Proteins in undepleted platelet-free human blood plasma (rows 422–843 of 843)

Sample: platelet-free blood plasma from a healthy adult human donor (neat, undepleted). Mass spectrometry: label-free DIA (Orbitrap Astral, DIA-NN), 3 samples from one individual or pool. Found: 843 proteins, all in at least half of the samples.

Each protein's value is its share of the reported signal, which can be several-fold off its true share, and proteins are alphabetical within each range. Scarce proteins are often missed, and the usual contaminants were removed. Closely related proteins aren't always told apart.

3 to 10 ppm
- ADAMDEC1 (ADAM DEC1)
- ADGRG6 (Adhesion G-protein coupled receptor G6)
- ADGRL4 (Adhesion G protein-coupled receptor L4)
- AHNAK (Neuroblast differentiation-associated protein AHNAK)
- ANK1 (Ankyrin-1)
- ANTXR1 (Anthrax toxin receptor 1)
- ANXA1 (Annexin A1)
- AOC3 (Amine oxidase [copper-containing] 3)
- ART3 (Ecto-ADP-ribosyltransferase 3)
- ASGR2 (Asialoglycoprotein receptor 2)
- BMP1 (Bone morphogenetic protein 1)
- BPGM (Bisphosphoglycerate mutase)
- BPIFB1 (BPI fold-containing family B member 1)
- BST1 (ADP-ribosyl cyclase/cyclic ADP-ribose hydrolase 2)
- C1QTNF3 (Complement C1q tumor necrosis factor-related protein 3)
- CA3 (Carbonic anhydrase 3)
- CACNA2D1 (Voltage-dependent calcium channel subunit alpha-2/delta-1)
- CD109 (CD109 antigen)
- CDH2 (Cadherin-2)
- CDH6 (Cadherin-6)
- CFL1 (Cofilin-1)
- CNTN3 (Contactin-3)
- COL1A2 (Collagen alpha-2(I) chain)
- COL6A1 (Collagen alpha-1(VI) chain)
- CPQ (Carboxypeptidase Q)
- CRHBP (Corticotropin-releasing factor-binding protein)
- CTSD (Cathepsin D)
- DAG1 (Dystroglycan 1)
- DMKN (Dermokine)
- DPEP2 (Dipeptidase 2)
- DSC2 (Desmocollin-2)
- EFNA1 (Ephrin-A1)
- ENO1 (Alpha-enolase)
- EPB41 (Protein 4.1)
- F8 (Coagulation factor VIII)
- FBN1 (Fibrillin-1)
- FCN1 (Ficolin-1)
- FLT4 (Vascular endothelial growth factor receptor 3)
- GANAB (Neutral alpha-glucosidase AB)
- GPNMB (Transmembrane glycoprotein NMB)
- HLA-B (HLA class I histocompatibility antigen, B alpha chain)
- HNRNPK (Heterogeneous nuclear ribonucleoprotein K)
- HSPA8 (Heat shock cognate 71 kDa protein)
- HYOU1 (Hypoxia up-regulated protein 1)
- IGF2R (Cation-independent mannose-6-phosphate receptor)
- IGFBP7 (Insulin-like growth factor-binding protein 7)
- IGHV3-30/IGHV3-30-5 (Immunoglobulin heavy variable 3-30)
- IGKV1D-8 (Immunoglobulin kappa variable 1D-8)
- ISLR (Immunoglobulin superfamily containing leucine-rich repeat protein)
- LECT2 (Leukocyte cell-derived chemotaxin-2)
- LGALS3 (Galectin-3)
- LILRA2 (Leukocyte immunoglobulin-like receptor subfamily A member 2)
- LTBP1 (Latent-transforming growth factor beta-binding protein 1)
- MET (Hepatocyte growth factor receptor)
- MSN (Moesin)
- MYOC (Myocilin)
- NAGLU (Alpha-N-acetylglucosaminidase)
- NRCAM (Neuronal cell adhesion molecule)
- OGN (Mimecan)
- OLFML3 (Olfactomedin-like protein 3)
- PAPLN (Papilin)
- PDGFRB (Platelet-derived growth factor receptor beta)
- PDIA3 (Protein disulfide-isomerase A3)
- PEBP4 (Phosphatidylethanolamine-binding protein 4)
- PFN1 (Profilin-1)
- PKM (Pyruvate kinase PKM)
- PLXNB1 (Plexin-B1)
- POSTN (Periostin)
- PRCP (Lysosomal Pro-X carboxypeptidase)
- PRKCSH (Glucosidase 2 subunit beta)
- PSMA1 (Proteasome subunit alpha type-1)
- PSMA5 (Proteasome subunit alpha type-5)
- PTMA (Prothymosin alpha)
- PTPRF (Receptor-type tyrosine-protein phosphatase F)
- PTPRM (Receptor-type tyrosine-protein phosphatase mu)
- RAN (GTP-binding nuclear protein Ran)
- RCN1 (Reticulocalbin-1)
- REG1A (Lithostathine-1-alpha)
- RELN (Reelin)
- ROBO4 (Roundabout homolog 4)
- SEMA4B (Semaphorin-4B)
- SLC38A10 (Solute carrier family 38 member 10)
- SLC3A2 (Amino acid transporter heavy chain SLC3A2)
- SPARC (SPARC)
- SPINK5 (Serine protease inhibitor Kazal-type 5)
- SPP1 (Osteopontin)
- ST6GAL1 (Beta-galactoside alpha-2,6-sialyltransferase 1)
- STAB1 (Stabilin-1)
- TIMP2 (Metalloproteinase inhibitor 2)
- TNC (Tenascin)
- TPM4 (Tropomyosin alpha-4 chain)
- YWHAZ (14-3-3 protein zeta/delta)

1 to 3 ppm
- ADAMTSL2 (ADAMTS-like protein 2)
- ADGRE5 (Adhesion G protein-coupled receptor E5)
- ADH1B (All-trans-retinol dehydrogenase [NAD(+)] ADH1B)
- AK1 (Adenylate kinase isoenzyme 1)
- ALDH1A1 (Aldehyde dehydrogenase 1A1)
- AMY2A (Pancreatic alpha-amylase)
- ANXA2 (Annexin A2)
- ATF6 (Cyclic AMP-dependent transcription factor ATF-6 alpha)
- AXL (Tyrosine-protein kinase receptor UFO)
- B3GNT8 (UDP-GlcNAc:betaGal beta-1,3-N-acetylglucosaminyltransferase 8)
- B4GALT1 (Beta-1,4-galactosyltransferase 1)
- B4GAT1 (Beta-1,4-glucuronyltransferase 1)
- BASP1 (Brain acid soluble protein 1)
- BLMH (Bleomycin hydrolase)
- C6orf120 (UPF0669 protein C6orf120)
- CCDC126 (Coiled-coil domain-containing protein 126)
- CD163 (Scavenger receptor cysteine-rich type 1 protein M130)
- CD209 (CD209 antigen)
- CD248 (Endosialin)
- CDH11 (Cadherin-11)
- CDHR5 (Cadherin-related family member 5)
- CHAD (Chondroadherin)
- CHIT1 (Chitotriosidase-1)
- CKM (Creatine kinase M-type)
- CLSTN1 (Calsyntenin-1)
- CNTFR (Ciliary neurotrophic factor receptor subunit alpha)
- COL1A1 (Collagen alpha-1(I) chain)
- COL3A1 (Collagen alpha-1(III) chain)
- CRIP1 (Cysteine-rich protein 1)
- CSPG4 (Chondroitin sulfate proteoglycan 4)
- CST6 (Cystatin-M)
- CTRC (Chymotrypsin-C)
- CTSC (Dipeptidyl peptidase 1)
- CTSF (Cathepsin F)
- CTSH (Pro-cathepsin H)
- CTSL (Procathepsin L)
- DKK3 (Dickkopf-related protein 3)
- ECM2 (Extracellular matrix protein 2)
- EEF1A1/EEF1A1P5 (Elongation factor 1-alpha 1)
- ENG (Endoglin)
- ENPEP (Glutamyl aminopeptidase)
- ENTPD5 (Nucleoside diphosphate phosphatase ENTPD5)
- EPB42 (Protein 4.2)
- EPHA1 (Ephrin type-A receptor 1)
- ERAP1 (Endoplasmic reticulum aminopeptidase 1)
- ERP44 (Endoplasmic reticulum resident protein 44)
- EXT1 (Exostosin-1)
- EXT2 (Exostosin-2)
- FABP1 (Fatty acid-binding protein, liver)
- FAM20C (Extracellular serine/threonine protein kinase FAM20C)
- FAM3C (Protein FAM3C)
- FAP (Prolyl endopeptidase FAP)
- FBLN7 (Fibulin-7)
- FLNA (Filamin-A)
- FSTL1 (Follistatin-related protein 1)
- FUCA2 (Plasma alpha-L-fucosidase)
- GALNT2 (Polypeptide N-acetylgalactosaminyltransferase 2)
- GDI2 (Rab GDP dissociation inhibitor beta)
- GOT1 (Aspartate aminotransferase, cytoplasmic)
- GSS (Glutathione synthetase)
- GSTO1 (Glutathione S-transferase omega-1)
- H2BC12/H2BC5/H2BC4/… (Histone H2B type 1-K)
- HPD (4-hydroxyphenylpyruvate dioxygenase)
- HSD11B1 (11-beta-hydroxysteroid dehydrogenase 1)
- HTRA1 (Serine protease HTRA1)
- ICAM3 (Intercellular adhesion molecule 3)
- IGDCC4 (Immunoglobulin superfamily DCC subclass member 4)
- IGHE (Immunoglobulin heavy constant epsilon)
- IGHV3-13 (Immunoglobulin heavy variable 3-13)
- IGHV3-23 (Immunoglobulin heavy variable 3-23)
- IGHV3-64 (Immunoglobulin heavy variable 3-64)
- IGLV4-3 (Immunoglobulin lambda variable 4-3)
- INHBC (Inhibin beta C chain)
- INHBE (Inhibin beta E chain)
- ITGB2 (Integrin beta-2)
- KHSRP (Far upstream element-binding protein 2)
- KRTDAP (Keratinocyte differentiation-associated protein)
- LAMB1 (Laminin subunit beta-1)
- LAMB2 (Laminin subunit beta-2)
- LDLR (Low-density lipoprotein receptor)
- LEP (Leptin)
- LGALS1 (Galectin-1)
- LILRA3 (Leukocyte immunoglobulin-like receptor subfamily A member 3)
- LILRB5 (Leukocyte immunoglobulin-like receptor subfamily B member 5)
- LIPG (Endothelial lipase)
- LTA4H (Leukotriene A-4 hydrolase)
- LXN (Latexin)
- MADCAM1 (Mucosal addressin cell adhesion molecule 1)
- MARCO (Macrophage receptor MARCO)
- MB (Myoglobin)
- MEGF8 (Multiple epidermal growth factor-like domains protein 8)
- MERTK (Tyrosine-protein kinase Mer)
- MFAP4 (Microfibril-associated glycoprotein 4)
- MGAT1 (Alpha-1,3-mannosyl-glycoprotein 2-beta-N-acetylglucosaminyltransferase)
- MMP14 (Matrix metalloproteinase-14)
- MPO (Myeloperoxidase)
- NCAM2 (Neural cell adhesion molecule 2)
- NCL (Nucleolin)
- NECTIN1 (Nectin-1)
- NEGR1 (Neuronal growth regulator 1)
- NIF3L1 (NIF3-like protein 1)
- NME1 (Nucleoside diphosphate kinase A)
- NRP2 (Neuropilin-2)
- NUCB1 (Nucleobindin-1)
- OMD (Osteomodulin)
- OSMR (Oncostatin-M-specific receptor subunit beta)
- PAM (Peptidyl-glycine alpha-amidating monooxygenase)
- PCDH18 (Protocadherin-18)
- PCMT1 (Protein-L-isoaspartate(D-aspartate) O-methyltransferase)
- PCOLCE2 (Procollagen C-endopeptidase enhancer 2)
- PDCD1LG2 (Programmed cell death 1 ligand 2)
- PDCD6 (Programmed cell death protein 6)
- PDIA6 (Protein disulfide-isomerase A6)
- PECAM1 (Platelet endothelial cell adhesion molecule)
- PGK1 (Phosphoglycerate kinase 1)
- PGLYRP1 (Peptidoglycan recognition protein 1)
- PLXDC1 (Plexin domain-containing protein 1)
- PLXND1 (Plexin-D1)
- PNP (Purine nucleoside phosphorylase)
- PPIB (Peptidyl-prolyl cis-trans isomerase B)
- PRDX1 (Peroxiredoxin-1)
- PSMA2 (Proteasome subunit alpha type-2)
- PSMA3 (Proteasome subunit alpha type-3)
- PSMA6 (Proteasome subunit alpha type-6)
- PSMA7 (Proteasome subunit alpha type-7)
- PSMB1 (Proteasome subunit beta type-1)
- PSMB2 (Proteasome subunit beta type-2)
- PSMB4 (Proteasome subunit beta type-4)
- PSMB5 (Proteasome subunit beta type-5)
- PSMB6 (Proteasome subunit beta type-6)
- PTPRK (Receptor-type tyrosine-protein phosphatase kappa)
- PTPRS (Receptor-type tyrosine-protein phosphatase S)
- PTPRZ1 (Receptor-type tyrosine-protein phosphatase zeta)
- QPCT (Glutaminyl-peptide cyclotransferase)
- RAP1A (Ras-related protein Rap-1A)
- RTN4RL2 (Reticulon-4 receptor-like 2)
- SCGB1A1 (Uteroglobin)
- SELENBP1 (Methanethiol oxidase)
- SH3BGRL3 (SH3 domain-binding glutamic acid-rich-like protein 3)
- SHH (Sonic hedgehog protein)
- SIGLEC14 (Sialic acid-binding Ig-like lectin 14)
- SLC2A1 (Solute carrier family 2, facilitated glucose transporter member 1)
- SMPDL3A (Cyclic GMP-AMP phosphodiesterase SMPDL3A)
- SNCA (Alpha-synuclein)
- SNED1 (Sushi, nidogen and EGF-like domain-containing protein 1)
- SOD2 (Superoxide dismutase [Mn], mitochondrial)
- SSC5D (Soluble scavenger receptor cysteine-rich domain-containing protein SSC5D)
- ST3GAL6 (Type 2 lactosamine alpha-2,3-sialyltransferase)
- STOM (Stomatin)
- SUSD5 (Sushi domain-containing protein 5)
- SVEP1 (Sushi, von Willebrand factor type A, EGF and pentraxin domain-containing protein 1)
- TALDO1 (Transaldolase)
- TGOLN2 (Trans-Golgi network integral membrane protein 2)
- TIE1 (Tyrosine-protein kinase receptor Tie-1)
- TIMP1 (Metalloproteinase inhibitor 1)
- TPI1 (Triosephosphate isomerase)
- TSKU (Tsukushi)
- TUBB (Tubulin beta chain)
- TXN (Thioredoxin)
- TXNDC15 (Thioredoxin domain-containing protein 15)
- UBA52 (Ubiquitin-ribosomal protein eL40 fusion protein)
- VAT1 (Synaptic vesicle membrane protein VAT-1 homolog)
- VCL (Vinculin)
- VIM (Vimentin)
- WARS1 (Tryptophan--tRNA ligase, cytoplasmic)
- WDR1 (WD repeat-containing protein 1)
- XPNPEP2 (Xaa-Pro aminopeptidase 2)
- ZG16 (Zymogen granule membrane protein 16)

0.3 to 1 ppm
- ALPL (Alkaline phosphatase, tissue-nonspecific isozyme)
- AMY1B/AMY1C/AMY1A (Alpha-amylase 1B)
- APLP1 (Amyloid beta precursor like protein 1)
- APP (Amyloid-beta precursor protein)
- BCAM (Basal cell adhesion molecule)
- CA6 (Carbonic anhydrase 6)
- CANX (Calnexin)
- CAPN1 (Calpain-1 catalytic subunit)
- CAPNS1 (Calpain small subunit 1)
- CD48 (CD48 antigen)
- CD84 (SLAM family member 5)
- CES1 (Liver carboxylesterase 1)
- CILP2 (Cartilage intermediate layer protein 2)
- CLEC11A (C-type lectin domain family 11 member A)
- CNTN4 (Contactin-4)
- COL12A1 (Collagen alpha-1(XII) chain)
- COL15A1 (Collagen alpha-1(XV) chain)
- CR1 (Complement receptor type 1)
- CSF1 (Macrophage colony-stimulating factor 1)
- CTSG (Cathepsin G)
- CTSS (Cathepsin S)
- CUTA (Protein CutA)
- DCBLD1 (Discoidin, CUB and LCCL domain-containing protein 1)
- DDI2 (Protein DDI1 homolog 2)
- EIF5A (Eukaryotic translation initiation factor 5A-1)
- EPHA4 (Ephrin type-A receptor 4)
- ESD (S-formylglutathione hydrolase)
- FABP4 (Fatty acid-binding protein, adipocyte)
- FBLN2 (Fibulin-2)
- FBP1 (Fructose-1,6-bisphosphatase 1)
- FCGRT (IgG receptor FcRn large subunit p51)
- FEN1 (Flap endonuclease 1)
- FERMT3 (Fermitin family homolog 3)
- FUCA1 (Tissue alpha-L-fucosidase)
- G3BP1 (Ras GTPase-activating protein-binding protein 1)
- GPI (Glucose-6-phosphate isomerase)
- GPT (Alanine aminotransferase 1)
- GXYLT1 (Glucoside xylosyltransferase 1)
- H2AC21 (Histone H2A type 2-B)
- HAGH (Hydroxyacylglutathione hydrolase, mitochondrial)
- HAMP (Hepcidin)
- HEXB (Beta-hexosaminidase subunit beta)
- HPN (Serine protease hepsin)
- HSP90AB1 (Heat shock protein HSP 90-beta)
- HSPA1A/HSPA1B (Heat shock 70 kDa protein 1A)
- IDH1 (Isocitrate dehydrogenase [NADP] cytoplasmic)
- IGHV4-61/IGHV4-59 (Immunoglobulin heavy variable 4-61)
- IGKV2D-30 (Immunoglobulin kappa variable 2D-30)
- ITGA1 (Integrin alpha-1)
- ITGA2 (Integrin alpha-2)
- ITGAM (Integrin alpha-M)
- KRT18 (Keratin, type I cytoskeletal 18)
- L1CAM (Neural cell adhesion molecule L1)
- LAMA2 (Laminin subunit alpha-2)
- LMNA (Prelamin-A/C)
- LMNB1 (Lamin-B1)
- LTBP2 (Latent-transforming growth factor beta-binding protein 2)
- MAN2A2 (Alpha-mannosidase 2x)
- MDH1 (Malate dehydrogenase, cytoplasmic)
- MGAT3 (Beta-1,4-mannosyl-glycoprotein 4-beta-N-acetylglucosaminyltransferase)
- MMP9 (Matrix metalloproteinase-9)
- MRC2 (C-type mannose receptor 2)
- NOTCH2 (Neurogenic locus notch homolog protein 2)
- NTM (Neurotrimin)
- OSCAR (Osteoclast-associated immunoglobulin-like receptor)
- PA2G4 (Proliferation-associated protein 2G4)
- PABPC1 (Polyadenylate-binding protein 1)
- PARK7 (Parkinson disease protein 7)
- PFKL (ATP-dependent 6-phosphofructokinase, liver type)
- PKHD1L1 (Fibrocystin-L)
- PLS3 (Plastin-3)
- PLXNB2 (Plexin-B2)
- PRTN3 (Myeloblastin)
- PSMA4 (Proteasome subunit alpha type-4)
- PSMB3 (Proteasome subunit beta type-3)
- PSMB8 (Proteasome subunit beta type-8)
- PTPRB (Receptor-type tyrosine-protein phosphatase beta)
- PXDN (Peroxidasin homolog)
- RHOA (Transforming protein RhoA)
- RNASET2 (Ribonuclease T2)
- RPL13 (Large ribosomal subunit protein eL13)
- RPLP2 (Large ribosomal subunit protein P2)
- RPS18 (Small ribosomal subunit protein uS13)
- RPS9 (Small ribosomal subunit protein uS4)
- S100A11 (Protein S100-A11)
- SECTM1 (Secreted and transmembrane protein 1)
- SELE (E-selectin)
- SELP (P-selectin)
- SNRPF (Small nuclear ribonucleoprotein F)
- SPON1 (Spondin-1)
- ST6GALNAC1 (Alpha-N-acetylgalactosaminide alpha-2,6-sialyltransferase 1)
- STMN1 (Stathmin)
- TAGLN2 (Transgelin-2)
- TCN2 (Transcobalamin-2)
- TGFBR3 (Transforming growth factor beta receptor type 3)
- TLN1 (Talin-1)
- TNN (Tenascin-N)
- UGP2 (UTP--glucose-1-phosphate uridylyltransferase)
- UQCRB (Cytochrome b-c1 complex subunit 7)
- VCAN (Versican core protein)
- VSIG4 (V-set and immunoglobulin domain-containing protein 4)

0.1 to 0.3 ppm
- ALDOC (Fructose-bisphosphate aldolase C)
- APRT (Adenine phosphoribosyltransferase)
- ARPC5 (Actin-related protein 2/3 complex subunit 5)
- BSG (Basigin)
- CHI3L1 (Chitinase-3-like protein 1)
- CORO1A (Coronin-1A)
- DPM3 (Dolichol-phosphate mannosyltransferase subunit 3)
- EIF2S2 (Eukaryotic translation initiation factor 2 subunit 2)
- FAM234A (Protein FAM234A)
- FKBP1A (Peptidyl-prolyl cis-trans isomerase FKBP1A)
- GCLC (Glutamate--cysteine ligase catalytic subunit)
- GGT5 (Glutathione hydrolase 5 proenzyme)
- HMGN1 (Non-histone chromosomal protein HMG-14)
- HSPA13 (Heat shock 70 kDa protein 13)
- IGKJ4 (Immunoglobulin kappa joining 4)
- ITGA11 (Integrin alpha-11)
- ITGA5 (Integrin alpha-5)
- KCTD12 (BTB/POZ domain-containing protein KCTD12)
- KITLG (Kit ligand)
- LRRN1 (Leucine-rich repeat neuronal protein 1)
- MGAT2 (Alpha-1,6-mannosyl-glycoprotein 2-beta-N-acetylglucosaminyltransferase)
- MGAT5 (Alpha-1,6-mannosylglycoprotein 6-beta-N-acetylglucosaminyltransferase A)
- PDCD6IP (Programmed cell death 6-interacting protein)
- PLD4 (5'-3' exonuclease PLD4)
- PNLIP (Pancreatic triacylglycerol lipase)
- POMGNT1 (Protein O-linked-mannose beta-1,2-N-acetylglucosaminyltransferase 1)
- SERPINB1 (Leukocyte elastase inhibitor)
- SH3BGRL (Adapter SH3BGRL)
- SRSF6 (Serine/arginine-rich splicing factor 6)
- TNPO1 (Transportin-1)
- TRHDE (Thyrotropin-releasing hormone-degrading ectoenzyme)
- UBA1 (Ubiquitin-like modifier-activating enzyme 1)
- YBX3 (Y-box-binding protein 3)

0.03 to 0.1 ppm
- ASPH (Aspartyl/asparaginyl beta-hydroxylase)
- CAPG (Macrophage-capping protein)
- CLIC1 (Chloride intracellular channel protein 1)
- CSE1L (Exportin-2)
- EIF4G1 (Eukaryotic translation initiation factor 4 gamma 1)
- HBG1 (Hemoglobin subunit gamma-1)
- HMGN5 (High mobility group nucleosome-binding domain-containing protein 5)
- IGHV3-9 (Immunoglobulin heavy variable 3-9)
- IGLV5-52 (Immunoglobulin lambda variable 5-52)
- NOMO3/NOMO2/NOMO1 (BOS complex subunit NOMO3)
- NUDC (Nuclear migration protein nudC)
- OLA1 (Obg-like ATPase 1)
- PGM1 (Phosphoglucomutase-1)
- PRKDC (DNA-dependent protein kinase catalytic subunit)
- PSMD9 (26S proteasome non-ATPase regulatory subunit 9)
- PYGL (Glycogen phosphorylase, liver form)
- RBM8A (RNA-binding protein 8A)
- RPN1 (Dolichyl-diphosphooligosaccharide--protein glycosyltransferase subunit 1)
- RPS3 (Small ribosomal subunit protein uS3)
- SNX3 (Sorting nexin-3)
- TKFC (Triokinase/FMN cyclase)
- UBE2N (Ubiquitin-conjugating enzyme E2 N)

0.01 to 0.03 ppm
- MSLN (Mesothelin)
- PTK7 (Inactive tyrosine-protein kinase 7)
- SMARCA5 (SWI/SNF-related matrix-associated actin-dependent regulator of chromatin subfamily A member 5)
- XRCC5 (X-ray repair cross-complementing protein 5)

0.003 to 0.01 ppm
- PPM1G (Protein phosphatase 1G)
- TRIM28 (Transcription intermediary factor 1-beta)